# POLR2B (DNA-directed RNA polymerase II subunit RPB2) in Homo sapiens (entries 1 to 288 of 864)

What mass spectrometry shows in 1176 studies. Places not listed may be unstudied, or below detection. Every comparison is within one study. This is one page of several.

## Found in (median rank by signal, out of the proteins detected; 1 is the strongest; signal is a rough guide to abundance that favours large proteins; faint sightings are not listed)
  cervical squamous cell carcinoma cells — #240 of 6300 (1 study)
  RC-K8 cells — #300 of 7800 (1 study)
  TEX cells — #300 of 6800 (1 study)
  D283 Med cells — #410 of 9600 (1 study)
  GSC456 glioblastoma stem cells — #360 of 7000 (1 study)
  1BR3-hTERT cells — #380 of 7400 (1 study)
  OCI-Ly1 cells — #400 of 7900 (1 study)
  iPSC-derived neural cells — #410 of 8300 (1 study)
  giant cell tumor of bone cells — #390 of 7000 (1 study)
  NALM-6 cells — #430 of 8100 (1 study)
  KBM-7 cells — #420 of 7500 (1 study)
  osteosarcoma cells — #430 of 7100 (1 study)
  urothelial tumoroids — #330 of 3800 (1 study)
  SNU-C5 cells (Homo sapiens with Escherichia coli) — #530 of 9100 (1 study)
  urothelial tumor cells — #340 of 3700 (1 study)
  CHP-212 cells — #250 of 1900 (1 study)
  KYSE-270 cells — #510 of 8300 (1 study)
  SNU-C5 cells — #530 of 8000 (1 study)
  embryoid bodies — #520 of 7200 (1 study)
  MDA-MB-231-LM2 cells — #470 of 5600 (1 study)
  iPSC-derived neuronal cells — #560 of 7600 (1 study)
  1321N1 cells — #710 of 11000 (1 study)
  fibroblasts (Homo sapiens with Human betaherpesvirus 5) — #580 of 6900 (1 study)
  VM-Cub-1 cells — #340 of 2400 (1 study)
  NCI-H1568 cells — #600 of 7200 (1 study)
  293T cells (Homo sapiens with Severe acute respiratory syndrome coronavirus 2) — #620 of 7600 (1 study)
  embryonic stem cells — #600 of 7100 (6 studies, 440 to 2200)
  head and neck squamous cell carcinoma tumor — #690 of 9200 (1 study)
  MOLT-4 cells — #540 of 5600 (2 studies, 350 to 730)
  metastatic pancreatic ductal adenocarcinoma tumor — #610 of 7000 (1 study)
  THP-1 macrophages (Homo sapiens with Vaccinia virus) — #620 of 7200 (1 study)
  HFFF-TERT fibroblasts (Homo sapiens with Human betaherpesvirus 5) — #620 of 7000 (2 studies, 530 to 720)
  U1 cells (Homo sapiens with Human immunodeficiency virus 1) — #610 of 6400 (1 study)
  MUTZ-3 cells — #490 of 4200 (1 study)
  COR-L24 cells — #700 of 8500 (1 study)
  stem cell-derived cerebral organoids — #570 of 5600 (1 study)
  Flp-In T-REx 293 cells — #720 of 8300 (1 study)
  LM2 cells — #680 of 7400 (1 study)
  mesangial cells — #670 of 6800 (1 study)
  bladder cancer cell lines — #570 of 4900 (1 study)
  HFFF-TERT fibroblasts (Homo sapiens with human cytomegalovirus) — #620 of 5800 (1 study)
  JJN-3 cells — #770 of 8400 (1 study)
  HFFF2 cells (Homo sapiens with Human betaherpesvirus 5) — #700 of 6800 (1 study)
  HCCLM3 cells — #640 of 5800 (1 study)
  MO3.13 cells — #420 of 2400 (2 studies, 300 to 540)
  TT cells — #760 of 8100 (1 study)
  GP2d cells — #670 of 6200 (1 study)
  NCI-H929 cells — #790 of 8500 (1 study)
  low-grade serous ovarian cancer cells — #500 of 3400 (1 study)
  SCC13 cells — #570 of 4400 (1 study)
  LS180 cells — #900 of 11000 (1 study)
  urothelial cells (Homo sapiens with BK polyomavirus) — #760 of 7500 (1 study)
  RT-112 cells — #440 of 2600 (1 study)
  A549-hACE2 cells — #720 of 6700 (1 study)
  SNU-423 cells — #710 of 6600 (1 study)
  bone marrow mesenchymal stem cells — #660 of 5500 (2 studies, 620 to 700)
  urothelial cells — #780 of 7500 (1 study)
  cancer cell lines — #760 of 6900 (2 studies, 750 to 760)
  CD34+ hematopoietic stem/progenitor cells — #760 of 7000 (1 study)
  Hep3B2.1-7 cells — #740 of 6600 (1 study)
  acute myeloid leukemia cells — #600 of 4300 (1 study)
  MEL202 R625G-DEG cells — #820 of 7900 (1 study)
  ovarian clear cell carcinoma cells — #730 of 6100 (1 study)
  A549-hACE2 cells (Homo sapiens with Severe acute respiratory syndrome coronavirus 2) — #770 of 6700 (1 study)
  HLE-B3 cells — #640 of 4600 (1 study)
  HAP1 cells — #790 of 7000 (12 studies, middle half 550 to 1500)
  dermal microvascular endothelial cells — #780 of 6700 (2 studies, 680 to 870)
  CA1 region of hippocampus — #690 of 5300 (1 study)
  renal proximal tubular epithelial cells (Homo sapiens with BK polyomavirus) — #830 of 7500 (1 study)
  MCF7 and T47D cells — #840 of 7400 (1 study)
  medulloblastoma — #860 of 7700 (2 studies, 840 to 870)
  renal proximal tubular epithelial cells — #850 of 7500 (1 study)
  peripheral blood AML blasts — #740 of 5500 (1 study)
  medulloblastoma tumor — #900 of 8300 (1 study)
  H9 embryonic stem cells — #680 of 4600 (1 study)
  endothelial cells — #660 of 4300 (1 study)
  AML blasts — #770 of 5800 (2 studies, 660 to 890)
  NB1 cells — #930 of 8300 (2 studies, 460 to 1400)
  N/TERT-1 keratinocytes — #850 of 6900 (1 study)
  SCaBER cells — #760 of 5400 (1 study)
  lymphoblastoid cells — #620 of 3600 (2 studies, 570 to 660)
  SU.86.86 cells — #920 of 7900 (1 study)
  Flp-In 293 cells — #900 of 7700 (1 study)
  Ewing sarcoma xenograft tumors (Homo sapiens with Mus musculus) — #780 of 5600 (1 study)
  CD4+CCR6+ T cells — #740 of 5000 (1 study)
  HBLAK cells — #520 of 2400 (1 study)
  bone marrow stromal stem cells — #640 of 3700 (1 study)
  naive pluripotent stem cells — #690 of 4300 (1 study)
  U937 cells — #780 of 5400 (6 studies, 510 to 1100)
  LNCaP AI cells — #870 of 6700 (1 study)
  KMS-34 cells — #730 of 4700 (1 study)
  HaCaT cells (Homo sapiens with Human alphaherpesvirus 1) — #810 of 5800 (1 study)
  iPSC-derived cardiac cells — #890 of 6800 (1 study)
  92-1 cells — #580 of 2900 (1 study)
  liver sinusoidal endothelial cells — #890 of 6800 (1 study)
  RH36 cells — #700 of 4300 (1 study)
  HEK293 Flp-In cells — #990 of 8400 (1 study)
  SW480 and SW620 cells — #660 of 3700 (1 study)
  Ewing sarcoma cells — #930 of 7300 (1 study)
  Kasumi-1 cells — #730 of 4500 (3 studies, 520 to 780)
  A549 cells (Homo sapiens with Human adenovirus C serotype 5) — #820 of 5600 (1 study)
  EOL-1 cells — #840 of 5900 (1 study)
  lentoid bodies — #1000 of 8700 (1 study)
  cultured cancer cells — #1000 of 8300 (1 study)
  osteoblasts — #930 of 7100 (1 study)
  JeKo-1 cells — #830 of 5500 (1 study)
  brain endothelial cells — #1000 of 8500 (1 study)
  chronic lymphocytic leukemia cells — #690 of 3800 (3 studies, 580 to 1500)
  SW1710 cells — #560 of 2500 (1 study)
  B cells — #740 of 4400 (2 studies, 560 to 920)
  SEM cells — #1000 of 8100 (1 study)
  cultured breast cell line — #930 of 6900 (1 study)
  293T cells — #820 of 5400 (2 studies, 630 to 1000)
  mammary xenograft tumor (Homo sapiens with Mus musculus) — #1000 of 8100 (1 study)
  PLB-985 cells — #870 of 5900 (1 study)
  RKO cells — #820 of 5200 (9 studies, middle half 640 to 910)
  OCI-AML2 cells — #820 of 5200 (2 studies, 710 to 940)
  T2 cells — #780 of 4700 (1 study)
  induced pluripotent stem cells — #960 of 7000 (20 studies, middle half 800 to 1300)
  RCC4 cells — #920 of 6300 (1 study)
  peripheral blood leukocytes — #740 of 4100 (1 study)
  BT-549 cells — #970 of 7000 (3 studies, 580 to 1400)
  A673 cells — #890 of 5900 (2 studies, 640 to 1100)
  peripheral blood leukemia cells — #870 of 5600 (3 studies, 750 to 1100)
  ML-2 cells — #890 of 5800 (1 study)
  naive T cells — #860 of 5400 (1 study)
  pancreatic stellate cells — #770 of 4200 (1 study)
  HFFF2 cells — #970 of 6700 (1 study)
  HFFF-TERT fibroblasts — #990 of 6900 (2 studies, 960 to 1000)
  Caco-2 cells (Homo sapiens with Severe acute respiratory syndrome coronavirus 2) — #850 of 5100 (4 studies, 680 to 1300)
  choroid plexus organoids — #950 of 6300 (1 study)
  fibroblasts (Homo sapiens with Murine respirovirus) — #1000 of 7300 (1 study)
  lung endothelial cells — #1100 of 8500 (1 study)
  kidney endothelial cells — #1100 of 8500 (1 study)
  iPSC-derived cardioids — #820 of 4600 (1 study)
  SK-N-BE(2) cells (Homo sapiens with Human alphaherpesvirus 3) — #910 of 5600 (1 study)
  HSMM-C3 cells — #780 of 4100 (1 study)
  mesenchymal stem cells — #1000 of 6900 (2 studies, 780 to 1300)
  HFFF-TERT fibroblasts (Homo sapiens with Vaccinia virus) — #1000 of 6900 (2 studies)
  kidney tubular epithelial cells — #1200 of 9200 (1 study)
  midbrain organoids — #980 of 6300 (1 study)
  SD-1 cells — #940 of 5700 (1 study)
  MDA-MB-468 cells — #930 of 5600 (5 studies, 460 to 1400)
  synovial membrane — #1000 of 7000 (1 study)
  C-33 A cells — #460 of 1400 (1 study)
  OCI-AML5 cells — #960 of 5900 (1 study)
  UPMD2 cells — #700 of 3200 (1 study)
  P12-ICHIKAWA cells — #730 of 3300 (1 study)
  memory T cells — #940 of 5500 (1 study)
  iPSC-derived podocytes — #740 of 3400 (1 study)
  NT2-D1 cells — #880 of 4800 (1 study)
  ventricular zone — #650 of 2600 (1 study)
  A549-ACE2 cells — #960 of 5700 (3 studies, 850 to 1900)
  KG-1a cells — #990 of 6000 (1 study)
  RS4;11 cells — #980 of 5800 (1 study)
  peripheral blood mononuclear cells — #990 of 5900 (5 studies, 260 to 2700)
  SIG-M5 cells — #980 of 5800 (1 study)
  A549 cells (Homo sapiens with Influenza A virus) — #1100 of 7100 (4 studies, 740 to 2500)
  gastric cancer cell lines — #1100 of 7500 (1 study)
  UT-7 cells — #1000 of 5900 (1 study)
  iPS cells — #750 of 3400 (5 studies, 620 to 1300)
  HEL92.1.7 cells — #1000 of 5800 (1 study)
  UM-UC-3 cells — #840 of 4100 (2 studies, 620 to 1100)
  cardiac endothelial cells — #1200 of 8400 (1 study)
  retinal pigment epithelium — #1100 of 7100 (1 study)
  C-28/I2 cells — #810 of 3800 (1 study)
  Mono-Mac-6 cells — #1000 of 6000 (1 study)
  A375 cells — #1000 of 5900 (14 studies, middle half 950 to 1600)
  PL-21 cells — #1000 of 5700 (1 study)
  U251 cells — #970 of 5400 (3 studies, 820 to 1800)
  hESC-derived organoids — #1100 of 7200 (1 study)
  BxPC-3 cells — #760 of 3300 (3 studies, 760 to 1300)
  KG-1 cells — #1000 of 6000 (1 study)
  RPMI-8226 cells — #930 of 4900 (3 studies, 700 to 2300)
  cortical plate — #680 of 2600 (1 study)
  A549 cells (Homo sapiens with Simian adenovirus Y25 with Severe acute respiratory syndrome coronavirus 2) — #1100 of 6400 (1 study)
  WaGa cells (Homo sapiens with Merkel cell polyomavirus) — #860 of 4200 (1 study)
  MM6 cells — #1000 of 5900 (1 study)
  vertebra bone marrow — #990 of 5400 (1 study)
  Huh7 cells (Homo sapiens with Severe acute respiratory syndrome coronavirus 2) — #1000 of 5900 (2 studies, 660 to 1400)
  RD cells — #1200 of 7700 (2 studies, 840 to 1500)
  HPB-ALL cells — #770 of 3200 (1 study)
  TIG-3 cells — #1100 of 6700 (1 study)
  proximal tubular epithelial cells — #1100 of 6400 (1 study)
  Huh7 cells (Homo sapiens with MERS coronavirus) — #1100 of 6900 (1 study)
  CD4+ T cells — #980 of 5200 (4 studies, 920 to 1400)
  SKM-1 cells — #1100 of 6000 (1 study)
  liver endothelial cells — #1300 of 8400 (1 study)
  MD55A3 cells — #1200 of 7700 (1 study)
  MKL-1 cells (Homo sapiens with Merkel cell polyomavirus) — #860 of 3900 (1 study)
  HL-60 cells — #940 of 4600 (6 studies, 370 to 1500)
  luminal progenitor cells — #1100 of 5800 (1 study)
  PNT1A cells — #1000 of 5300 (1 study)
  SET-2 cells — #1100 of 5900 (1 study)
  A549-ACE2 cells (Homo sapiens with Severe acute respiratory syndrome coronavirus 2) — #1100 of 5700 (3 studies, 1000 to 2000)
  Patu-T cells — #740 of 2800 (1 study)
  ME-1 cells — #1100 of 5800 (1 study)
  CCRF-CEM cells — #850 of 3600 (1 study)
  tumor — #1100 of 6200 (1 study)
  conventional CD4+ T cells — #770 of 3000 (1 study)
  regulatory T cells — #790 of 3100 (1 study)
  OECM-1 cells — #1200 of 6700 (1 study)
  pleura — #1100 of 5500 (1 study)
  blood outgrowth endothelial cells — #1300 of 8300 (1 study)
  Huh7 cells (Homo sapiens with SARS coronavirus) — #1100 of 6500 (1 study)
  Mast97 cells — #1300 of 8700 (1 study)
  KM12L4a cells — #1100 of 5600 (1 study)
  pericytes — #1200 of 6500 (1 study)
  fibroblasts (Homo sapiens with human cytomegalovirus) — #1200 of 6600 (1 study)
  CD34+ bone marrow cells — #920 of 4100 (1 study)
  CD3+ T cells — #800 of 3100 (1 study)
  organotypic epidermis — #1200 of 6700 (1 study)
  SW620 cells — #1000 of 5000 (6 studies, 680 to 1500)
  A549 cells (Homo sapiens with Influenza B virus) — #1100 of 5300 (1 study)
  MAST109 cells — #1400 of 8700 (1 study)
  OPM-2 cells — #1300 of 8100 (1 study)
  A-498 cells — #1100 of 5300 (2 studies, 830 to 1300)
  neural progenitor cells — #1100 of 5700 (5 studies, 1000 to 1700)
  soleus muscle — #1100 of 5800 (1 study)
  HCT116 cells — #1100 of 5300 (33 studies, middle half 810 to 1400)
  SK-MEL-28 cells — #1200 of 7000 (2 studies, 880 to 1600)
  LOUCY cells — #900 of 3600 (1 study)
  SW1990 cells — #1300 of 7000 (1 study)
  LM3 cells — #1100 of 5300 (1 study)
  HPNE cells — #1100 of 4900 (1 study)
  OCI-AML3 cells — #1000 of 4300 (3 studies, 760 to 1000)
  MOLT-16 cells — #880 of 3400 (1 study)
  telencephalic organoids — #1200 of 5900 (1 study)
  MRC-5 cells (Homo sapiens with Simian adenovirus Y25 with Severe acute respiratory syndrome coronavirus 2) — #1200 of 5900 (1 study)
  NCI-H838 cells — #860 of 3100 (1 study)
  PEER cells — #890 of 3400 (1 study)
  HUVEC-CS cells — #1200 of 5900 (1 study)
  T-REx-293 cells — #1300 of 7100 (2 studies, 780 to 1800)
  U2OS cells — #1100 of 4800 (20 studies, middle half 690 to 1500)
  cortical organoids — #1100 of 4900 (4 studies, 520 to 1300)
  SH-SY5Y cells — #1300 of 7300 (14 studies, middle half 1000 to 1700)
  SaOS-2 cells — #1100 of 5400 (2 studies, 710 to 1600)
  double-positive cells — #1200 of 5800 (1 study)
  HEK293T cells — #1100 of 5300 (46 studies, middle half 890 to 1500)
  NCI-H660 cells — #1500 of 9500 (1 study)
  LP-1 cells — #1400 of 8100 (1 study)
  iPSC-derived astrocytes (Homo sapiens with JC polyomavirus) — #1400 of 7600 (1 study)
  HBEC3-KT cells — #1100 of 4600 (1 study)
  OV231 cells — #1300 of 7200 (1 study)
  induced regulatory T cells — #930 of 3500 (1 study)
  pancreatic duct-like organoids — #1100 of 5200 (2 studies, 840 to 1400)
  colon organoids — #1200 of 5400 (2 studies, 710 to 1600)
  LUHMES cells — #1100 of 4700 (2 studies, 850 to 1300)
  ERα-CALUX cells — #1100 of 4700 (1 study)
  thymus — #880 of 3100 (1 study)
  PeTa cells — #960 of 3700 (1 study)
  hTERT RPE-1 cells — #1300 of 7100 (3 studies, 730 to 2100)
  ALL-SIL cells — #910 of 3300 (1 study)
  Merkel cell carcinoma xenograft tumor (Homo sapiens with Mus musculus) — #1600 of 11000 (1 study)
  Hs 578T cells — #1200 of 5600 (2 studies, 880 to 1500)
  HSB-2 cells — #920 of 3300 (1 study)
  activated CD4+ T cells — #940 of 3400 (1 study)
  PC-3 cells — #1200 of 5800 (10 studies, middle half 1100 to 1700)
  KARPAS-45 cells — #930 of 3400 (1 study)
  WM239A cells — #1400 of 7200 (1 study)
  pluripotent stem cells — #1200 of 5600 (1 study)
  Burkitt lymphoma tumor — #1100 of 4900 (1 study)
  neurons — #1200 of 5800 (1 study)
  iPSC-derived retinal pigment epithelium — #1400 of 7600 (1 study)
  trophectoderm-like cells — #1500 of 8600 (1 study)
  22Rv1 cells — #1200 of 5100 (8 studies, middle half 910 to 1700)
  OVCAR-3 cells — #1500 of 8700 (2 studies, 1400 to 1700)
  Huh1 cells — #1300 of 5900 (2 studies, 580 to 2000)
  LS1034 cells — #1500 of 7900 (1 study)
  SKOV3-IP1 cells — #1300 of 6300 (1 study)
  KCNR cells — #1500 of 8700 (1 study)
  BJ-5ta cells — #1300 of 6400 (1 study)
  QBI-293 cells — #1400 of 7000 (1 study)
  Calu-3 cells (Homo sapiens with Severe acute respiratory syndrome coronavirus 2) — #1400 of 7400 (4 studies, 850 to 2700)
  H4 cells — #1200 of 5100 (1 study)
  OV81.2 cells — #1400 of 7200 (1 study)
  fibroblasts — #1400 of 6800 (5 studies, 810 to 2800)
  NB4 cells — #1200 of 4900 (2 studies, 890 to 1500)
  THP-1 cells — #1100 of 4400 (19 studies, middle half 900 to 1400)
  SW1463 cells — #1600 of 8600 (1 study)
  mammary epithelial and breast cancer cell lines — #1100 of 4300 (1 study)
  glioma stem cells — #1400 of 7000 (3 studies, 980 to 1400)
  OVCAR-8 cells — #1300 of 6000 (3 studies, 850 to 1300)
  GAMG cells — #1400 of 7000 (2 studies, 1200 to 1600)
  CD4+ CAR-T cells — #1200 of 5100 (1 study)
  pericytes (Homo sapiens with Human immunodeficiency virus 1 with Severe acute respiratory syndrome coronavirus 2) — #1400 of 6500 (1 study)
  A1847 cells — #1100 of 4400 (1 study)
  skin tumor — #1400 of 6500 (1 study)